== MAGUK p55 subfamily member 6 (mpp6), Danio rerio ==

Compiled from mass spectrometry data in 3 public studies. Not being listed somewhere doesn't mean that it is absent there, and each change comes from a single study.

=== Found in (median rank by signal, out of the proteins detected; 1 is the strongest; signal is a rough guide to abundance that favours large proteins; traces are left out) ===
larva | #1400 of 6000 (1 study)
embryo | #2500 of 7700 (1 study)
liver | #2100 of 5200 (1 study)